Homo sapiens MYO5B (Unconventional myosin-Vb)

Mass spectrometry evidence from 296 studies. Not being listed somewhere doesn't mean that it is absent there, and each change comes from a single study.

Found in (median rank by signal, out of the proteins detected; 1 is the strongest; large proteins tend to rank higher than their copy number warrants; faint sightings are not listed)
decidua	no. 130 of 1900 (1 study)
organotypic epidermis	no. 580 of 6700 (1 study)
LS180 cells	no. 950 of 11000 (1 study)
mammary xenograft tumor (Homo sapiens with Mus musculus)	no. 870 of 8100 (1 study)
intestinal epithelial cell monolayers	no. 760 of 5500 (1 study)
chorionic villi	no. 440 of 1500 (1 study)
GP2d cells	no. 1000 of 6200 (1 study)
colon goblet cells	no. 1100 of 6800 (1 study)
anterior lens capsule	no. 1100 of 5500 (1 study)
enteroids	no. 1200 of 6300 (1 study)
LS1034 cells	no. 1400 of 7900 (1 study)
bronchial epithelial cells (Homo sapiens with Severe acute respiratory syndrome coronavirus 2)	no. 1200 of 5400 (1 study)
luminal progenitor cells	no. 1200 of 5800 (1 study)
bronchial epithelial cells (Homo sapiens with Severe acute respiratory syndrome-related coronavirus)	no. 1200 of 5400 (1 study)
MCF7 and T47D cells	no. 1400 of 7400 (1 study)
parietal cortex	no. 1000 of 3700 (1 study)
urinary bladder	no. 670 of 1600 (1 study)
ileum	no. 1000 of 3500 (1 study)
urine	no. 830 of 2200 (3 studies, 200 to 1500)
trophoblast stem cells	no. 1200 of 4400 (1 study)
esophagus	no. 1200 of 4600 (4 studies, 960 to 3100)
intestinal organoid monolayers (Homo sapiens with microbial community)	no. 1500 of 6300 (1 study)
occipital cortex	no. 1100 of 3800 (1 study)
kidney cortex	no. 1500 of 6200 (1 study)
ARPE-19 cells	no. 1700 of 8300 (1 study)
kidney tubulointerstitium	no. 1600 of 6800 (1 study)
bronchial epithelial cells	no. 1400 of 5500 (1 study)
colon	no. 1300 of 4400 (4 studies, 1100 to 3000)
SNU-C5 cells (Homo sapiens with Escherichia coli)	no. 1900 of 9100 (1 study)
Calu-3 cells (Homo sapiens with Severe acute respiratory syndrome coronavirus 2)	no. 1700 of 7400 (4 studies, 320 to 2300)
LPS141 cells	no. 1700 of 6600 (1 study)
kidney tubules	no. 1400 of 5000 (1 study)
retina	no. 1300 of 4100 (2 studies, 1200 to 1400)
Caco-2 cells (Homo sapiens with Severe acute respiratory syndrome coronavirus 2)	no. 1600 of 6300 (2 studies, 1200 to 2100)
Caco-2 cells	no. 1800 of 6800 (3 studies, 1200 to 2100)
SNU-C5 cells	no. 1900 of 8000 (1 study)
Calu-3 cells	no. 1900 of 7400 (2 studies, 1500 to 2300)
kidney tubular epithelial cells	no. 2100 of 9200 (1 study)
low-grade serous ovarian cancer cells	no. 1300 of 3400 (1 study)
pelvis bone marrow	no. 1700 of 5500 (1 study)
renal proximal tubular epithelial cells	no. 1900 of 7500 (1 study)
renal proximal tubular epithelial cells (Homo sapiens with BK polyomavirus)	no. 2000 of 7500 (1 study)
colorectal cancer organoids	no. 1900 of 6200 (3 studies, 840 to 2000)
colon organoids	no. 1700 of 5400 (2 studies, 1300 to 2100)
SW1463 cells	no. 2200 of 8600 (1 study)
liver spheroids	no. 1800 of 5900 (1 study)
liver metastasis	no. 2000 of 7000 (1 study)
SK-MEL-28 cells	no. 2600 of 11000 (1 study)
kidney	no. 1800 of 5400 (2 studies, 1400 to 2300)
cervical squamous cell carcinoma cells	no. 2000 of 6300 (1 study)
jejunal enterocytes	no. 2000 of 6200 (1 study)
urothelial cells (Homo sapiens with BK polyomavirus)	no. 2200 of 7500 (1 study)
skin organoid epidermis	no. 2100 of 7100 (1 study)
transplanted colon organoids	no. 1700 of 4700 (1 study)
temporal lobe	no. 1500 of 3800 (1 study)
NUGC-4 cells	no. 1200 of 2300 (1 study)
colon mucosa	no. 1500 of 3700 (4 studies, 1300 to 2000)
epidermis	no. 1100 of 1900 (1 study)
DLD-1 cells	no. 1900 of 5600 (6 studies, 1200 to 3100)
sperm	no. 1800 of 4500 (4 studies, 420 to 3700)
pancreatic islets	no. 2000 of 5800 (2 studies, 640 to 3400)
urothelial cells	no. 2300 of 7500 (1 study)
MM.1S cells	no. 2200 of 6800 (5 studies, 520 to 3700)
skin	no. 1800 of 4400 (2 studies)
tear fluid	no. 1600 of 3200 (2 studies, 960 to 2200)
BT-474 cells	no. 2200 of 6100 (3 studies, 860 to 2400)
prostate cancer organoids	no. 2400 of 7100 (1 study)
stratum corneum	no. 1700 of 3500 (1 study)
skin-derived mast cells	no. 1800 of 4100 (1 study)
jejunal mucosa	no. 2300 of 6400 (1 study)
H441 cells	no. 2500 of 7600 (3 studies, 1500 to 2700)
oocytes	no. 1300 of 1900 (1 study)
urothelial tumoroids	no. 1800 of 3800 (1 study)
patient-derived tumoroids	no. 2400 of 6600 (1 study)
patient-derived glioblastoma cells	no. 1900 of 4100 (1 study)
heart left ventricle	no. 2200 of 5500 (1 study)
cultured cancer cells	no. 2700 of 8300 (1 study)
SK-BR-3 cells	no. 2300 of 5700 (2 studies, 1600 to 2900)
HPAC cells	no. 2400 of 6100 (1 study)
VL-17A cells	no. 2400 of 6100 (1 study)
iPSC-derived macrophages	no. 3000 of 9100 (1 study)
OVCAR-3 cells	no. 3000 of 8700 (2 studies, 2800 to 3100)
MCF-7 cells	no. 2600 of 6600 (15 studies, middle half 1900 to 3500)
head and neck squamous cell carcinoma tumor	no. 3100 of 9200 (1 study)
MCF7-TR cells	no. 1800 of 3100 (1 study)
LS174T cells	no. 2300 of 4700 (2 studies, 1700 to 2900)
cultured breast cell line	no. 2800 of 6900 (1 study)
ovarian tumor	no. 2900 of 7300 (3 studies, 2500 to 3700)
OPM-2 cells	no. 3000 of 8100 (1 study)
TT cells	no. 3000 of 8100 (1 study)
nasal epithelium ALI culture	no. 2200 of 4300 (1 study)
MDA-MB-468 cells	no. 2700 of 6200 (4 studies, 1800 to 3400)
nasal epithelium ALI culture (Homo sapiens with Severe acute respiratory syndrome coronavirus 2)	no. 2200 of 4300 (1 study)
brain	no. 2400 of 5100 (2 studies, 1000 to 3800)
hepatocytes	no. 2400 of 5200 (2 studies, 2200 to 2700)
lung microvascular endothelial cells	no. 2300 of 4600 (1 study)
honeycomb cyst airway	no. 2000 of 3500 (1 study)
HaCaT cells	no. 3100 of 8400 (3 studies, 2800 to 3500)
HPAF-II cells	no. 2400 of 4900 (1 study)
pancreas	no. 2600 of 5400 (2 studies, 2300 to 2800)
aortic smooth muscle cells	no. 2500 of 5300 (1 study)
colorectal adenoma	no. 2500 of 5200 (2 studies, 2300 to 2800)
KM12 cells	no. 2900 of 6700 (1 study)
germinal vesicle oocytes	no. 2800 of 6000 (1 study)
pancreatic duct-like organoids	no. 2600 of 5200 (2 studies, 2300 to 2800)
keratinocytes	no. 2300 of 4300 (1 study)
glioblastoma cells	no. 3000 of 6800 (2 studies, 2200 to 3700)
thyroid gland	no. 2300 of 4000 (1 study)
skull	no. 2600 of 5100 (1 study)
pancreatic tumor epithelium	no. 2100 of 3200 (1 study)
exocrine pancreas	no. 2800 of 5800 (2 studies, 2500 to 3100)
urothelial tumor cells	no. 2200 of 3700 (1 study)
T47D cells	no. 2800 of 5700 (4 studies, 1800 to 3900)
Capan-2 cells	no. 2600 of 4900 (1 study)
Ishikawa cells	no. 3200 of 6800 (1 study)
RD cells	no. 3400 of 7700 (2 studies)
1321N1 cells	no. 4000 of 11000 (1 study)
mesenchymal stem cells	no. 3200 of 6800 (1 study)
tonsil	no. 2700 of 5000 (1 study)
HFFF2 cells	no. 3200 of 6700 (1 study)
N/TERT-1 keratinocytes	no. 3200 of 6900 (1 study)
jejunal enteroids	no. 3200 of 6700 (1 study)
gastric cancer cell lines	no. 3400 of 7500 (1 study)
rectal cancer	no. 2500 of 4000 (1 study)
vertebra	no. 3000 of 5700 (1 study)
MCF10A cells	no. 3300 of 7200 (5 studies, 2500 to 5000)
tumor	no. 3100 of 6200 (1 study)
NCI-H660 cells	no. 3800 of 9500 (1 study)
HaCaT cells (Homo sapiens with Human alphaherpesvirus 1)	no. 3000 of 5800 (1 study)
metastatic pancreatic ductal adenocarcinoma tumor	no. 3300 of 7000 (1 study)
breast tumor	no. 2700 of 4700 (4 studies, 1700 to 3000)
Mast97 cells	no. 3700 of 8700 (1 study)
2-cell embryo	no. 3100 of 6100 (1 study)
hepatocyte spheroids	no. 2400 of 3700 (1 study)
NCI-H1568 cells	no. 3400 of 7200 (1 study)
MDA-MB-231 cells	no. 3900 of 9300 (5 studies, 2600 to 5600)
lung tumor	no. 3400 of 6800 (2 studies, 2300 to 4400)
22Rv1 cells	no. 3400 of 7000 (2 studies, 3000 to 3800)
A431 cells	no. 3700 of 8000 (2 studies, 2400 to 4900)
GSC456 glioblastoma stem cells	no. 3400 of 7000 (1 study)
articular chondrocytes	no. 3500 of 7200 (1 study)
colorectal tumor	no. 2900 of 5100 (4 studies, 2200 to 4000)
lung	no. 4100 of 9800 (2 studies, 3300 to 4800)
BT-20 cells	no. 3700 of 8100 (1 study)
NCI-H292 cells	no. 3200 of 6000 (1 study)
embryonic stem cells	no. 4000 of 8900 (1 study)
HSMM-C3 cells	no. 2700 of 4100 (1 study)
HT-29 cells	no. 3700 of 7500 (5 studies, 1400 to 4900)
foreskin fibroblasts	no. 4000 of 8800 (1 study)
pancreatic tumor	no. 3900 of 8200 (2 studies, 3500 to 4300)
HepG2 cells	no. 3800 of 7400 (14 studies, middle half 2900 to 4600)
OVSAHO cells	no. 3100 of 5000 (1 study)
liver	no. 3100 of 4900 (7 studies, 1500 to 3700)
SU.86.86 cells	no. 4000 of 7900 (1 study)
induced hepatocytes	no. 3400 of 5900 (1 study)
KCNR cells	no. 4200 of 8700 (1 study)
prostate cancer cells	no. 4400 of 9600 (1 study)
RKO cells	no. 3600 of 6500 (2 studies, 3500 to 3800)
HCT-15 cells	no. 3300 of 5400 (1 study)
HT-1080 cells	no. 4200 of 8500 (2 studies, 4000 to 4400)
VCaP cells	no. 3800 of 7100 (1 study)
HEK293 Flp-In cells	no. 4300 of 8400 (1 study)
HCT116 cells	no. 3900 of 7100 (12 studies, middle half 2700 to 4200)
SUM159PT cells	no. 3500 of 5600 (1 study)
iPSC-derived retinal pigment epithelium	no. 4100 of 7600 (1 study)
MAST109 cells	no. 4400 of 8700 (1 study)
pelvis	no. 3500 of 5400 (1 study)
HEK293 cells	no. 4000 of 7300 (7 studies, 890 to 5100)
Huh7 cells	no. 4700 of 9800 (3 studies, 1000 to 6800)
HCCLM3 cells	no. 3700 of 5800 (1 study)
interventricular septum	no. 3600 of 5400 (1 study)
pancreatic stroma	no. 3500 of 5300 (1 study)
trophectoderm-like cells	no. 4500 of 8600 (1 study)
KYSE-270 cells	no. 4400 of 8300 (1 study)
exocrine pancreas parenchyma	no. 3800 of 5900 (1 study)
MDA-MB-231-LM2 cells	no. 3700 of 5600 (1 study)
AMO-1 cells	no. 3600 of 5300 (1 study)
HEK293T cells	no. 4100 of 6700 (2 studies, 3700 to 4400)
embryoid bodies	no. 4900 of 9500 (1 study)
Hs 578T cells	no. 3800 of 5500 (1 study)
U2OS cells	no. 4400 of 7500 (6 studies, 2900 to 5100)
induced pluripotent stem cells	no. 4400 of 7500 (2 studies, 4100 to 4700)
NCI-H2030 cells	no. 4000 of 6200 (1 study)
HFFF2 cells (Homo sapiens with Human betaherpesvirus 5)	no. 4300 of 6800 (1 study)
LNCaP AI cells	no. 4300 of 6700 (1 study)
SK-MEL-2 cells	no. 4200 of 6600 (1 study)
NB1 cells	no. 4300 of 6700 (1 study)
RC-K8 cells	no. 4700 of 7800 (1 study)
pancreatic neuroendocrine neoplasm	no. 4600 of 7000 (1 study)
AsPC-1 cells	no. 4500 of 6700 (1 study)
placenta barrier model	no. 4600 of 7000 (1 study)
retinal pigment epithelium	no. 4700 of 7100 (1 study)
KM12C cells	no. 4600 of 6800 (1 study)
MIA PaCa-2 cells	no. 5200 of 8600 (1 study)
Flp-In T-REx 293 cells	no. 5200 of 8300 (1 study)
A549 cells	no. 5300 of 8000 (4 studies, 840 to 5400)
HAP1 cells	no. 5200 of 7600 (5 studies, 2300 to 5700)
LP-1 cells	no. 5700 of 8100 (1 study)

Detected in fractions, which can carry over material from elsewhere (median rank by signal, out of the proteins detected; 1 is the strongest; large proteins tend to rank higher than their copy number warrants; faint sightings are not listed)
bronchial epithelial cells, mucus	no. 760 of 4000 (1 study)
nasal epithelial cells, mucus	no. 820 of 4000 (1 study)

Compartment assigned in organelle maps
nucleus (UniProt gives cytoplasm)	CFBE41o- cells

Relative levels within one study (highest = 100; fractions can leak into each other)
breast cancer cell lines 100, large intestine cancer cell lines 99, biliary tract cancer cell lines 85, stomach cancer cell lines 71, down to skin cancer cell lines 20
HCC70 cells 100, HCC1187 cells 63, HCC1954 cells 55, SK-BR-3 cells 52, down to BT-549 cells 23
SUM149PT cells 100, MCF7 cells 57, HCC1143 cells 53, HCC1419 cells 52, down to MDA-MB-157 cells 23
MDA-MB-453 cells 100, HCC1599 cells 75, MDA-MB-468 cells 59, HCC2157 cells 55, down to BT-549 cells 29
hepatocytes 100
HT-29 cells 100, RKO cells 35, induced pluripotent stem cells 26
embryoid bodies 100, embryonic stem cells 32, foreskin fibroblasts 31
TT cells 100, SU.86.86 cells 64, KYSE-270 cells 46
HCT116 cells 100, U2OS cells 48, HEK293T cells 22, RPE1 cells 9
HPAC cells 100, AsPC-1 cells 24, Panc 10.05 cells 23, SW1990 cells 9, down to MIA PaCa-2 cells 1

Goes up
gemcitabine (20 nM, 24 h) vs untreated — human A375 melanoma cells — 1.5-fold (n=3)
SARS-CoV-2 infection vs mock, both vehicle-treated — primary normal human bronchial epithelial cells (NHBE) grown in culture — 1.5-fold (n=6)
differentiated cells vs stem cells — differentiated epithelial cells of human colon organoids grown in vitro vs stem cells of human colon organoids grown in vitro — 1.6-fold (n=3)
embryoid body differentiation vs undifferentiated stem cells — embryoid bodies differentiated from human HS980 embryonic stem cells vs human HS980 embryonic stem cells — 3.1-fold (n=3)
toxic epidermal necrolysis vs healthy skin — pan-cytokeratin-positive keratinocytes laser-microdissected from FFPE skin biopsies of people — quantified only in TEN (n=5)
neoplastic parenchyma vs histologically healthy acinar parenchyma — microdissected parenchymal regions of pancreas from pancreatic ductal adenocarcinoma patients — 2.9-fold (n=9)
5 µM FRB44 vs untreated — patient-derived GNS166 glioma stem cells cultured as adherent neural stem cell cultures — 1.9-fold (n=4)
5 µM FRB56 vs untreated — patient-derived GNS166 glioma stem cells cultured as adherent neural stem cell cultures — 1.6-fold (n=4)
YRDC knockdown vs control knockdown, both in high threonine medium — human GSC456 glioblastoma stem cells — 2.1-fold (n=4)
IFNγ vs untreated — human HAP1 wild-type cells — 1.6-fold (n=3)
IFNγ vs untreated, in TAP2 knockout cells — human HAP1 TAP2 knockout cells — 1.6-fold (n=3)
BRG1 knockout after 8 months vs early time point — human HCT116 colorectal cancer cells — 2.1-fold (n=2)
ATP5F1B knockout vs wild type — human HEK293 cells — 3-fold (n=3)
induced hepatocytes vs iPSCs, both control — induced hepatocytes differentiated from human iPSCs in culture vs human induced pluripotent stem cells — quantified only in iHep control (n=5)
day 1 vs day 0 of neuronal differentiation — H9 human embryonic stem cells differentiating into induced neurons by NGN2 induction — 3.3-fold (n=2)
day 2 vs day 0 of neuronal differentiation — H9 human embryonic stem cells differentiating into induced neurons by NGN2 induction — 2.7-fold (n=2)
day 17 of differentiation vs day 0 — human induced pluripotent stem cells differentiated into keratinocytes in culture — 6.2-fold (n=5)
day 11 of differentiation vs day 0 iPSCs — human Ff-I01 iPSCs differentiated into hepatocyte-like cells in 2D culture — 2.2-fold (n=3)
day 13 of differentiation vs day 0 iPSCs — human Ff-I01 iPSCs differentiated into hepatocyte-like cells in 2D culture — 4.1-fold (n=3)
day 17 of differentiation vs day 0 iPSCs — human Ff-I01 iPSCs differentiated into hepatocyte-like cells in 2D culture — 5.3-fold (n=2)
day 21 of differentiation vs day 0 iPSCs — human Ff-I01 iPSCs differentiated into hepatocyte-like cells in 2D culture — 5-fold (n=3)
apical-out suspension culture vs Matrigel culture, both in differentiation medium for 6 days — human jejunal enteroids derived from adult stem cells — 1.7-fold (n=4)
STARD7 shRNA knockdown vs control shRNA — human MCF7 breast cancer cells — 1.6-fold (n=3)
long-term estrogen-deprived (LTED) cells in their own estrogen-free medium vs parental cells in normal medium — human MCF7 breast cancer cells — 1.6-fold (n=3)
DOT1L inhibitor plus EZH2 inhibitor vs DMSO — human OCI-Ly18 diffuse large B cell lymphoma cells — quantified only in Combination (n=4)
β-boswellic acid (50 µM, 48 h) vs untreated — human PC-3 prostate cancer cells — 2.3-fold (n=3)
hypoxia (1% O2, 24 h) vs normoxia (20% O2, 24 h) — primary proximal tubular epithelial cells cultured from human kidney — 1.4-fold (n=3)
day 8 vs day 0 of neuronal induction, 2D culture — human ReNcell neural stem cells differentiated into neurons — 1.4-fold (n=2)
day 18 vs day 0 of neuronal induction, 2D culture — human ReNcell neural stem cells differentiated into neurons — 1.6-fold (n=2)
day 60 vs day 40 — intact dorsal forebrain-enriched telencephalic organoids grown from human H9 embryonic stem cells — 1.3-fold (n=3)
Sertoli cell only syndrome vs obstructive azoospermia with normal spermatogenesis — formalin-fixed paraffin-embedded testis biopsies from men with azoospermia — 34-fold (n=9)
2% DMSO vs N2B27 medium without DMSO — human naive pluripotent stem cells differentiated in 2D culture toward trophectoderm — 1.6-fold
TA shRNA knockdown vs no knockdown, both with doxycycline for 9 days — human WaGa Merkel cell carcinoma cells — 5.6-fold (n=3)

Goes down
CHIR99021 vs untreated — concentrated conditioned medium of human bone marrow-derived multipotent stromal cells cultured in serum-free medium — 2.1-fold (n=4)
IFN-gamma vs untreated — concentrated conditioned medium of human bone marrow-derived multipotent stromal cells cultured in serum-free medium — 2.6-fold (n=4)
CHIR99021 plus IFN-gamma vs untreated — concentrated conditioned medium of human bone marrow-derived multipotent stromal cells cultured in serum-free medium — 2.1-fold (n=4)
invasive carcinoma vs FOXJ1-negative epithelium — laser-microdissected epithelial cells from human fallopian tube lesions and high-grade serous carcinoma — 1.6-fold (n=6)
gefitinib-resistant HCC827/GR vs parental HCC827 — human HCC827 lung adenocarcinoma cells — 1.6-fold (n=3)
TGFB1 (10 ng/mL, 48 h) vs untreated — human HCCLM3 hepatocellular carcinoma cells — 1.6-fold (n=3)
day 6 vs day 0 of neuronal differentiation — H9 human embryonic stem cells differentiating into induced neurons by NGN2 induction — 1.8-fold (n=2)
day 8 vs day 0 of neuronal differentiation — H9 human embryonic stem cells differentiating into induced neurons by NGN2 induction — 2-fold (n=2)
day 10 vs day 0 of neuronal differentiation — H9 human embryonic stem cells differentiating into induced neurons by NGN2 induction — 2.5-fold (n=2)
day 12 vs day 0 of neuronal differentiation — H9 human embryonic stem cells differentiating into induced neurons by NGN2 induction — 3.1-fold (n=2)
day 60 vs day 5 of maturation, cTnC D65A mutant — human iPSC-derived cardiomyocytes — 8.8-fold (n=3)
passage 0 vs day 17 of differentiation — human induced pluripotent stem cells differentiated into keratinocytes in culture — 7.7-fold (n=5)
day 4 of differentiation vs day 0 iPSCs — human Ff-I01 iPSCs differentiated into hepatocyte-like cells in 2D culture — 1.7-fold (n=2)
day 7 of differentiation vs day 0 iPSCs — human Ff-I01 iPSCs differentiated into hepatocyte-like cells in 2D culture — 1.7-fold (n=3)
tamoxifen-resistant (TAMR) vs parental, both serum-starved and unstimulated — human MCF7 breast cancer cells — 1.8-fold (n=3)
palbociclib (7 days) vs DMSO, in serum-containing medium — human MDA-MB-231 breast cancer cells — 1.6-fold (n=2)
palbociclib (7 days) vs DMSO, serum-free medium for the last 24 h — human MDA-MB-231 breast cancer cells — 1.7-fold (n=3)
10-fold excess cysteine vs complete medium (24 h) — human SKBR3 cells — 1.5-fold (n=3)
TBXT-inhibiting DARPin D4 vs control DARPin E3_5, both with non-targeting sgRNA — human UM-Chor1 chordoma cells expressing Cas9 — 1.6-fold (n=3)
TBXT-inhibiting DARPin D4 vs control DARPin E3_5, both with IGFBP3 knockout — human UM-Chor1 chordoma cells expressing Cas9 — 1.5-fold (n=3)

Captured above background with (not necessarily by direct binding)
IL-12alpha co-IP vs empty vector, both UV-irradiated — co-immunoprecipitates from transfected human cells — 4.4-fold (n=3)
IL-23alpha co-IP vs empty vector, both UV-irradiated — co-immunoprecipitates from transfected human cells — 4.3-fold (n=3)
IQGAP3 promoter region 1 DNA pull-down vs control pull-down — biotinylated DNA pull-downs from nuclear extracts of human glioblastoma stem cells — quantified only in promoter region 1 (n=2)
IQGAP3 promoter region 2 DNA pull-down vs control pull-down — biotinylated DNA pull-downs from nuclear extracts of human glioblastoma stem cells — quantified only in promoter region 2 (n=2)
GFP-METTL9 pull-down vs GFP alone — GFP-Trap pull-downs from human HEK-293 T-REx Flp-In cells — quantified only in GFP-METTL9 (n=3)
anti-CCT3 IP vs mock IgG IP, cytoplasmic fraction — pull-downs from the cytoplasmic fraction of DSP-crosslinked human HEK293-F cells — quantified only in cytoplasm CCT3 (n=4)
anti-CCT3 IP vs mock IgG IP, nuclear fraction — pull-downs from the nuclear fraction of DSP-crosslinked human HEK293-F cells — quantified only in nucleus CCT3 (n=4)
FLAG-TTC30B pull-down vs untagged Cas9 control pull-down — anti-FLAG pull-downs from human HEK293T cells — 2-fold (n=6)
FLAG-BGRL pull-down vs empty vector — anti-FLAG pull-downs from human HKE3 cells — 2.6-fold (n=8)
His-VHHp62 pull-down vs beads without VHHp62 — anti-His magnetic bead pull-downs from lysates of human Huh7 cells — 3.5-fold (n=3)
Flag-VHL pull-down vs control pull-down — anti-FLAG pull-downs from human RCC4 cells — quantified only in Flag-VHL (n=3)
StcE E447D pull-down vs unenriched lysate — StcE E447D mucin pull-downs from human SK-BR-3 breast cancer cell lysate vs human SK-BR-3 breast cancer cell lysate — 19-fold (n=3)
APEX2-ULK1-K46I vs APEX2 alone, both tethered to mitochondria — APEX2 proximity-labelling streptavidin pull-downs from human U2OS Flp-In T-REx cells expressing mitochondria-anchored FRB-FIS1 — 3.5-fold (n=3)

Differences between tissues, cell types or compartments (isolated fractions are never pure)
hepatic stellate cells vs hepatocytes — Homo sapiens — quantified only in Hepatocytes (n=3)
HT-29 cells vs iPSCs — Homo sapiens — 3.8-fold higher (n=3)
liver sinusoidal endothelial cells vs hepatocytes — Homo sapiens — quantified only in Hepatocytes (n=3)
RKO cells vs iPSCs — Homo sapiens — 1.3-fold higher (n=3)

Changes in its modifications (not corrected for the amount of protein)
S1642 phosphorylation (Q9ULV0): 10% serum (10 min) vs untreated — human DLD-1 cells — 6-fold higher (n=4)
S1644 phosphorylation (Q9ULV0): 10% serum (10 min) vs untreated — human DLD-1 cells — 2.2-fold higher (n=4)
S1644 phosphorylation (Q9ULV0): 10% serum (10 min) vs untreated — human HaCaT cells — 3.1-fold higher (n=4)
Y1240 phosphorylation (Q9ULV0): 10% serum (10 min) vs untreated — human DLD-1 cells — 28-fold lower (n=4)